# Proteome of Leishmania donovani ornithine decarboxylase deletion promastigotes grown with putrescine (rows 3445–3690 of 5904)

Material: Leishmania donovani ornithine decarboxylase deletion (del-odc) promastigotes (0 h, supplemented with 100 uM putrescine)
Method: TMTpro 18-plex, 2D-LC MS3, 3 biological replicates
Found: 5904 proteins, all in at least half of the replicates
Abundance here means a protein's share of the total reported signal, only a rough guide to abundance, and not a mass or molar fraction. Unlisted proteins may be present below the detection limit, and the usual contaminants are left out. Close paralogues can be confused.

| gene | protein id | description | share (ppm) |
| --- | --- | --- | --- |
| LDBPK_331830 | E9BQB4 | Mitochondrial RNA binding complex 1 subunit | 24 |
| LDBPK_331340 | E9BQ65 | Uncharacterized protein | 24 |
| LDBPK_283160 | E9BK32 | Sodium/sulphate symporter, putative | 24 |
| LDBPK_331650 | E9BQ96 | Uncharacterized protein | 24 |
| LDBPK_161200 | E9BCX4 | Uncharacterized protein | 24 |
| LDBPK_367260 | E9BV82 | RNA editing comple protein MP63 | 24 |
| LDBPK_282180 | E9BJT9 | Protein DPCD | 24 |
| LDBPK_130810 | E9BBF5 | Axonemal dynein light chain family protein | 24 |
| LDBPK_350700 | E9BRU7 | Tetratricopeptide repeat family protein | 24 |
| LDBPK_321190 | E9BNM2 | Uncharacterized protein | 24 |
| LDBPK_260030 | E9BI15 | Methylmalonyl-coa epimerase-like protein | 24 |
| LDBPK_302890 | E9BM32 | Uncharacterized protein | 24 |
| LDBPK_330610 | E9BPZ0 | Nkap_C domain-containing protein | 24 |
| LDBPK_250300 | E9BHD4 | Diphthamide synthase | 24 |
| LDBPK_160010 | E9BCK5 | Anti-silencing protein a-like protein | 24 |
| LDBPK_332580 | E9BPJ6 | Uncharacterized protein | 24 |
| LDBPK_190680 | E9BE63 | Kinesin, putative | 24 |
| LDBPK_310570 | E9BMI0 | Uncharacterized protein | 24 |
| LDBPK_271340 | E9BJ66 | Uncharacterized protein | 24 |
| LDBPK_320560 | E9BNG0 | Uncharacterized protein | 24 |
| LDBPK_130280 | E9BBA3 | Non-specific serine/threonine protein kinase | 24 |
| LDBPK_050070 | E9B897 | Dynein light chain | 24 |
| LDBPK_211460 | E9BFD2 | Flagellar attachment zone protein 1 conserved domain-containing protein | 23 |
| LDBPK_363000 | E9BU10 | Uncharacterized protein | 23 |
| LDBPK_367130 | E9BV69 | 4HBT domain-containing protein | 23 |
| LDBPK_272320 | E9BJG2 | Uncharacterized protein | 23 |
| LDBPK_342860 | E9BR84 | Cilia- and flagella-associated protein 418 | 23 |
| LDBPK_171160 | E9BDD8 | Hydrolase-like protein | 23 |
| LDBPK_340100 | E9BQG4 | Uncharacterized protein | 23 |
| LDBPK_352850 | E9BSF5 | Hydrolase_4 domain-containing protein | 23 |
| LDBPK_252180 | E9BHX2 | RNA triphosphatase, putative | 23 |
| LDBPK_201300 | E9BES9 | Uncharacterized protein | 23 |
| LDBPK_151360 | E9BCH5 | Uncharacterized protein | 23 |
| LDBPK_352570 | E9BSC7 | Uncharacterized protein | 23 |
| LDBPK_120150 | E9BAZ0 | Leucine rich repeat family protein | 23 |
| LDBPK_070760 | E9BTE8 | 40S ribosomal protein S9, putative | 23 |
| LDBPK_141570 | E9BC39 | Uncharacterized protein | 23 |
| LDBPK_201410 | E9BEU0 | Pumilio protein, putative | 23 |
| LDBPK_190430 | E9BE38 | Uncharacterized protein | 23 |
| LDBPK_333210 | E9BPQ9 | Tyrosyl-DNA phosphodiesterase-like protein | 23 |
| LDBPK_200240 | E9BEH1 | Uncharacterized protein | 23 |
| LDBPK_292720 | E9BL69 | Uncharacterized protein | 23 |
| LDBPK_110800 | E9BAR8 | Uncharacterized protein | 23 |
| LDBPK_270480 | E9BIY2 | ATP-binding cassette protein subfamily D, member 1, putative | 23 |
| LDBPK_061340 | E9B8Z3 | Protoporphyrinogen oxidase-like protein | 23 |
| LDBPK_320390 | E9BNE4 | Uncharacterized protein | 23 |
| LDBPK_040710 | E9B836 | PDZ domain-containing protein | 23 |
| LDBPK_352430 | E9BSB3 | Uncharacterized protein | 23 |
| LDBPK_190810 | E9BE76 | Vps53_N domain-containing protein | 23 |
| LDBPK_281170 | E9BJI8 | Uncharacterized protein | 23 |
| LDBPK_353050 | E9BSH5 | Uncharacterized protein | 23 |
| LDBPK_303300 | E9BM73 | ATP-dependent RNA helicase, putative | 23 |
| LDBPK_261710 | E9BII3 | Protein kinase, putative | 23 |
| LDBPK_160060 | E9BCL0 | Helicase C-terminal domain-containing protein | 23 |
| LDBPK_301770 | E9BLS0 | Uncharacterized protein | 23 |
| LDBPK_344040 | E9BRK2 | Uncharacterized protein | 23 |
| LDBPK_355380 | E9BT57 | bVLRF1 domain-containing protein | 23 |
| LDBPK_060360 | E9B8P7 | Uncharacterized protein | 23 |
| LDBPK_280480 | E9BK86 | RNA-editing substrate-binding complex 6 protein domain-containing protein | 23 |
| LDBPK_262470 | E9BIQ8 | Uncharacterized protein | 23 |
| LDBPK_180360 | E9BDL7 | GPI-anchor transamidase subunit 8 (GPI8), putative | 23 |
| LDBPK_342090 | E9BR07 | Uncharacterized protein | 23 |
| LDBPK_364990 | E9BUK7 | RNA-editing substrate-binding complex 8 protein HEAT repeats domain-containing protein | 23 |
| LDBPK_071050 | E9B995 | Protein kinase, putative | 23 |
| LDBPK_180070 | E9BDI8 | DZANK-type domain-containing protein | 23 |
| LDBPK_332190 | E9BQE9 | Protein kinase, putative | 23 |
| LDBPK_341940 | E9BQZ3 | Uncharacterized protein | 23 |
| LDBPK_313170 | E9BN87 | Uncharacterized protein | 23 |
| LDBPK_150670 | E9BCA8 | Galactose oxidase, central domain family protein | 23 |
| LDBPK_343720 | E9BRH0 | Uncharacterized protein | 22 |
| LDBPK_220090 | E9BFM8 | DUF1736 domain-containing protein | 22 |
| LDBPK_354260 | E9BSU6 | Uncharacterized protein | 22 |
| LDBPK_323120 | E9BP62 | DNA helicase | 22 |
| LDBPK_010220 | E9B786 | Cyclophilin type peptidyl-prolyl cis-trans isomerase, putative | 22 |
| LDBPK_302030 | E9BLU6 | GPI mannosyltransferase 1 | 22 |
| LDBPK_250480 | E9BHF2 | Kringle domain-containing protein | 22 |
| LDBPK_271290 | E9BJ61 | Protein kinase, putative | 22 |
| LDBPK_342850 | E9BR83 | Protein kinase, putative | 22 |
| LDBPK_302410 | E9BLY4 | Uncharacterized protein | 22 |
| LDBPK_170480 | E9BD69 | Uncharacterized protein | 22 |
| LDBPK_342490 | E9BR47 | Uncharacterized protein | 22 |
| LDBPK_241800 | E9BH42 | Protein kinase, putative | 22 |
| LDBPK_230340 | E9BG54 | Tryptophanyl-tRNA synthetase | 22 |
| LDBPK_271970 | E9BJC7 | Ribonucleoside-diphosphate reductase small chain, putative | 22 |
| LDBPK_311730 | E9BMU7 | Uncharacterized protein | 22 |
| LDBPK_040850 | E9B850 | Rhomboid-like protein | 22 |
| LDBPK_333280 | E9BPR5 | Uncharacterized protein | 22 |
| LDBPK_262070 | E9BIL8 | SUMO1/Ulp2, putative | 22 |
| LDBPK_150110 | E9BC52 | Uncharacterized protein | 22 |
| LDBPK_071340 | E9B9C1 | Amino acid transporter, putative | 22 |
| LDBPK_343350 | E9BRD3 | Uncharacterized protein | 22 |
| LDBPK_170510 | E9BD72 | J domain-containing protein | 22 |
| LDBPK_160040 | E9BCK8 | Uncharacterized protein | 22 |
| LDBPK_260900 | E9BIA2 | Uncharacterized protein | 22 |
| LDBPK_251870 | E9BHU1 | Uncharacterized protein | 22 |
| LDBPK_260210 | E9BI34 | Alpha/beta hydrolase family protein | 22 |
| LDBPK_040830 | E9B848 | Uncharacterized protein | 22 |
| LDBPK_323970 | E9BPE7 | Hypothetical_protein_conserved | 22 |
| LDBPK_310220 | E9BME4 | Uncharacterized protein | 22 |
| LDBPK_291270 | E9BKS3 | Uncharacterized protein | 22 |
| LDBPK_340180 | E9BQH2 | Uncharacterized protein | 22 |
| LDBPK_231820 | E9BGJ6 | Csl4p homologue, putative | 22 |
| LDBPK_291980 | E9BKZ5 | Uncharacterized protein | 22 |
| LDBPK_290850 | E9BKN1 | Uncharacterized protein | 22 |
| LDBPK_220540 | E9BFS3 | Prefoldin 5-like protein | 22 |
| LDBPK_281740 | E9BJP5 | Uncharacterized protein | 22 |
| LDBPK_241900 | E9BH52 | Uncharacterized protein | 22 |
| LDBPK_242190 | E9BH81 | Uncharacterized protein | 22 |
| LDBPK_170990 | E9BDC0 | META domain-containing protein | 22 |
| LDBPK_322380 | E9BNY9 | ATP-dependent RNA helicase, putative | 22 |
| LDBPK_303770 | E9BMC0 | CPSF-domain protein, putative | 22 |
| LDBPK_160260 | E9BCN0 | Protein tyrosine phosphatase-likie protein | 22 |
| LDBPK_365290 | E9BUN7 | Uncharacterized protein | 22 |
| LDBPK_281920 | E9BJR3 | Uncharacterized protein | 22 |
| LDBPK_110150 | E9BAK3 | Uncharacterized protein | 22 |
| LDBPK_321090 | E9BNL2 | Maf-like family protein | 22 |
| LDBPK_312360 | E9BN07 | Phosphatidylethanolamine N-methyltransferase | 22 |
| LDBPK_181310 | E9BDW2 | CTP:phosphoethanolamine cytidylyltransferase | 22 |
| LDBPK_251510 | E9BHQ5 | Peptide chain release factor-like protein | 22 |
| LDBPK_070630 | E9B956 | CLP1_P domain-containing protein | 22 |
| LDBPK_200850 | E9BEN2 | Cytochrome c oxidase assembly factor-like protein | 22 |
| LDBPK_282380 | E9BJV9 | 2,3-bisphosphoglycerate-independent phosphoglycerate mutase-like | 22 |
| LDBPK_090720 | E9B9V9 | Prefoldin subunit 2, putative | 22 |
| LDBPK_151640 | E9BCK3 | Condensin complex subunit 1 | 22 |
| LDBPK_361350 | E9BTJ4 | Gem-associated protein 2 | 22 |
| LDBPK_090830 | E9B9X0 | Cilia- and flagella-associated protein 299 | 22 |
| LDBPK_252540 | E9BI08 | Aminopeptidase P1, putative | 22 |
| LDBPK_171060 | E9BDC7 | PDEase domain-containing protein | 22 |
| LDBPK_251430 | E9BHP7 | GPN-loop GTPase 3 | 22 |
| LDBPK_120370 | E9BB17 | Uncharacterized protein | 22 |
| LDBPK_291300 | E9BKS6 | Uncharacterized protein | 21 |
| LDBPK_201570 | E9BEV6 | DUF4456 domain-containing protein | 21 |
| LDBPK_350880 | E9BRW4 | Cytochrome c domain-containing protein | 21 |
| LDBPK_324070 | E9BPF6 | DNA helicase | 21 |
| LDBPK_191470 | E9BED6 | PIH1 domain-containing protein | 21 |
| LDBPK_091100 | E9B9Z6 | Phospholipid:diacylglycerol acyltransferase, putative | 21 |
| LDBPK_220290 | E9BFP8 | MRH domain-containing protein | 21 |
| LDBPK_343410 | E9BRD9 | Metallophos domain-containing protein | 21 |
| LDBPK_354710 | E9BSZ0 | Coiled-coil domain-containing protein 86 | 21 |
| LDBPK_080850 | E9B9I7 | ribonuclease Z | 21 |
| LDBPK_283150 | E9BK31 | Uncharacterized protein | 21 |
| LDBPK_365090 | E9BUL7 | Uncharacterized protein | 21 |
| LDBPK_366720 | E9BV28 | CID domain-containing protein | 21 |
| LDBPK_362470 | E9BTV6 | Short-chain dehydrogenase, putative | 21 |
| LDBPK_252270 | E9BHY1 | Molybdopterin_guanine_dinucleotide_synthesis_prot ein_B_putative/Pfam:PF03205 | 21 |
| LDBPK_180970 | E9BDS7 | Uncharacterized protein | 21 |
| LDBPK_367310 | E9BV87 | Uncharacterized protein | 21 |
| LDBPK_252190 | E9BHX3 | Uncharacterized protein | 21 |
| LDBPK_311920 | E9BMW5 | Mannosyltransferase-like protein | 21 |
| LDBPK_050790 | E9B8G9 | Mitochondrial glycoprotein | 21 |
| LDBPK_161750 | E9BD26 | Clu domain-containing protein | 21 |
| LDBPK_333260 | E9BPR3 | Uncharacterized protein | 21 |
| LDBPK_080490 | E9B9F4 | Uncharacterized protein | 21 |
| LDBPK_131440 | E9BBL8 | Uncharacterized protein | 21 |
| LDBPK_364410 | E9BUE9 | LDB19 domain-containing protein | 21 |
| LDBPK_030080 | E9B7M6 | DNA primase large subunit | 21 |
| LDBPK_250140 | E9BHB8 | Uncharacterized protein | 21 |
| LDBPK_160840 | E9BCT7 | Uncharacterized protein | 21 |
| LDBPK_231490 | E9BGG3 | C2-C2_1 domain-containing protein | 21 |
| LDBPK_120120 | E9BAY7 | Uncharacterized protein | 21 |
| LDBPK_040590 | E9B824 | Ankyrin repeats (3 copies) family protein | 21 |
| LDBPK_110920 | E9BAT0 | PUB domain-containing protein | 21 |
| LDBPK_150440 | E9BC85 | Asparaginase | 21 |
| LDBPK_252240 | E9BHX8 | BRO1 domain-containing protein | 21 |
| LDBPK_300400 | E9BLD4 | Hydrolase_4 domain-containing protein | 21 |
| LDBPK_271190 | E9BJ51 | RNase III domain-containing protein | 21 |
| LDBPK_091000 | E9B9Y6 | O-phosphoseryl-tRNA(Sec) selenium transferase | 21 |
| LDBPK_211370 | E9BFC3 | Uncharacterized protein | 21 |
| LDBPK_342380 | E9BR36 | Uncharacterized protein | 21 |
| LDBPK_252120 | E9BHW6 | Uncharacterized protein | 21 |
| LDBPK_061320 | E9B8Z1 | Pteridine transporter, putative | 21 |
| LDBPK_040140 | E9B7Y0 | Uncharacterized protein | 21 |
| LDBPK_191660 | E9BEF6 | Autophagy-related protein | 21 |
| LDBPK_181450 | E9BDX6 | Uncharacterized protein | 21 |
| LDBPK_110020 | E9BAJ0 | Endoplasmic Reticulum-Golgi Intermediate Compartment (ERGIC)/Endoplasmic reticulum vesicle transporter, putative | 21 |
| LDBPK_310650 | E9BMI8 | Uncharacterized protein | 21 |
| LDBPK_070770 | E9B968 | Protein kinase, putative | 21 |
| LDBPK_252330 | E9BHY7 | Glycosome import protein | 21 |
| LDBPK_320960 | E9BNJ9 | Protein phosphatase methylesterase 1 | 21 |
| LDBPK_100190 | E9BA67 | Uncharacterized protein | 21 |
| LDBPK_322560 | E9BP07 | Tetratricopeptide repeat family protein | 21 |
| LDBPK_270300 | E9BIW4 | Acyl carrier protein | 21 |
| LDBPK_131610 | E9BBN3 | Uncharacterized protein | 21 |
| LDBPK_291900 | E9BKY7 | 2-(3-amino-3-carboxypropyl)histidine synthase subunit 1 | 20 |
| LDBPK_200570 | E9BEK4 | Cytidyltransferase-like domain-containing protein | 20 |
| LDBPK_180730 | E9BDQ3 | Dynein-light chain-protein, putative | 20 |
| LDBPK_240890 | E9BGV2 | Emp24/gp25L/p24 family/GOLD protein | 20 |
| LDBPK_364920 | E9BUK0 | Uncharacterized protein | 20 |
| LDBPK_251860 | E9BHU0 | ATP-grasp domain family protein | 20 |
| LDBPK_250180 | E9BHC2 | Uncharacterized protein | 20 |
| LDBPK_130150 | E9BB90 | Uncharacterized protein | 20 |
| LDBPK_141090 | E9BBZ1 | Uncharacterized protein | 20 |
| LDBPK_342910 | E9BR89 | Uncharacterized protein | 20 |
| LDBPK_250770 | E9BHI1 | DNA repair protein, putative | 20 |
| LDBPK_323860 | E9BPD6 | Uncharacterized protein | 20 |
| LDBPK_282570 | E9BJX7 | tRNA (adenine(58)-N(1))-methyltransferase | 20 |
| LDBPK_321870 | E9BNU0 | Uncharacterized protein | 20 |
| LDBPK_191180 | E9BEB0 | CHCH domain-containing protein | 20 |
| LDBPK_343330 | E9BRD1 | PDCD2_C domain-containing protein | 20 |
| LDBPK_221320 | E9BFZ7 | Uncharacterized protein | 20 |
| LDBPK_220960 | E9BFW2 | Adaptor complex AP-1 medium subunit, putative | 20 |
| LDBPK_350690 | E9BRU6 | Uncharacterized protein | 20 |
| LDBPK_342700 | E9BR68 | Selenocysteine-specific elongation factor, putative | 20 |
| LDBPK_141390 | E9BC21 | Uncharacterized protein | 20 |
| LDBPK_171540 | E9BDH6 | Uncharacterized protein | 20 |
| LDBPK_010340 | E9B798 | Uncharacterized protein | 20 |
| LDBPK_120520 | E9BB32 | Tetratricopeptide repeat family protein | 20 |
| LDBPK_270490 | E9BIY3 | Uncharacterized protein | 20 |
| LDBPK_040130 | E9B7X9 | Exosome complex exonuclease RRP40, putative | 20 |
| LDBPK_343620 | E9BRG0 | Ribosomal protein L14, putative | 20 |
| LDBPK_282740 | E9BJZ4 | MYND-type domain-containing protein | 20 |
| LDBPK_130370 | E9BBB2 | Uncharacterized protein | 20 |
| LDBPK_312630 | E9BN33 | Uncharacterized protein | 20 |
| LDBPK_272470 | E9BJH7 | DNA-directed RNA polymerase III subunit RPC3 | 20 |
| LDBPK_364170 | E9BUC5 | CDC73_C domain-containing protein | 20 |
| LDBPK_262140 | E9BIM5 | Uncharacterized protein | 20 |
| LDBPK_330820 | E9BQ11 | Uncharacterized protein | 20 |
| LDBPK_322700 | E9BP21 | GPI transamidase component Tta1, putative | 20 |
| LDBPK_353870 | E9BSQ7 | Uncharacterized protein | 20 |
| LDBPK_365680 | E9BUS5 | UBX domain-containing protein 11 | 20 |
| LDBPK_131080 | E9BBI2 | Outer arm dynein-like protein | 20 |
| LDBPK_201500 | E9BEU9 | Ubiquitin-like domain-containing protein | 20 |
| LDBPK_365260 | E9BUN4 | Uncharacterized protein | 20 |
| LDBPK_360760 | E9BTD5 | MP18 RNA editing complex protein, putative | 20 |
| LDBPK_241690 | E9BH31 | Uncharacterized protein | 20 |
| LDBPK_070830 | E9B974 | Uncharacterized protein | 20 |
| LDBPK_344100 | E9BRK8 | Defective in cullin neddylation protein | 20 |
| LDBPK_171040 | E9BDC5 | Formin, putative | 20 |
| LDBPK_340140 | E9BQG8 | Malate dehydrogenase | 20 |
| LDBPK_210330 | E9BF18 | Protein kinase, putative | 20 |
| LDBPK_040490 | E9B814 | NTP_transf_2 domain-containing protein | 20 |
| LDBPK_110760 | E9BAR4 | Uncharacterized protein | 20 |
| LDBPK_354140 | E9BST4 | Uncharacterized protein | 20 |
| LDBPK_210030 | E9BEY8 | Methyltransferase-like protein | 20 |
| LDBPK_303400 | E9BM83 | Uncharacterized protein | 20 |
| LDBPK_366160 | E9BUX3 | Choline/ethanolamine phosphotransferase (CEPT), putative | 20 |
| LDBPK_322160 | E9BNW8 | Ras-related protein rab-2a, putative | 20 |
| LDBPK_200480 | E9BEJ5 | Uncharacterized protein | 20 |
| LDBPK_020550 | E9B7K2 | Uncharacterized protein | 20 |
| LDBPK_200370 | E9BEI4 | Uncharacterized protein | 20 |
| LDBPK_261270 | E9BID9 | JmjC domain-containing protein | 20 |
| LDBPK_181070 | E9BDT7 | Calpain-like cysteine peptidase, putative | 20 |
| LDBPK_332230 | E9BQF3 | Phosphoglycerate mutase, putative | 20 |
| LDBPK_310920 | E9BML6 | KIAA1430-like, putative | 20 |
| LDBPK_260950 | E9BIA7 | Protein kinase, putative | 20 |
| LDBPK_330150 | E9BPU4 | Ankyrin repeats (3 copies) family protein | 20 |